## Peptide chain release factor 2 (prfB) in Bacillus subtilis

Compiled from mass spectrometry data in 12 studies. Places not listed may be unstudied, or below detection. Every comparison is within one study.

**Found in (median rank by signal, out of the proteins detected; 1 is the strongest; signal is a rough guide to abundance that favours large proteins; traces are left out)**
• spores and germinating cells | rank 220 of 1500 (1 study)
• pellicle biofilm | rank 370 of 2500 (1 study)
• cultured cells | rank 420 of 1700 (7 studies, 270 to 470)
• spores | rank 400 of 1500 (2 studies, 400 to 410)

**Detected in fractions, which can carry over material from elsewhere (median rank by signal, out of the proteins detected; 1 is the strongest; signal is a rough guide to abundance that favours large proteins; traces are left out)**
• cultured cells, soluble fraction | rank 230 of 1700 (1 study)

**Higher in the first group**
• subtilin-induced IsaA production (2 h) vs non-induced, in crude membrane fraction of Bacillus subtilis 168 carrying pRAG3::isaA grown in LB medium: quantified only in IsaA induced (n=3)
• transition phase vs late exponential phase, ymcA deletion, in Bacillus subtilis 168 cells grown in LB: 1.5x (n=4)
• 32 h vs 8 h of biofilm growth, in pellicle biofilm of Bacillus subtilis NCIB 3610: 1.6x (n=3)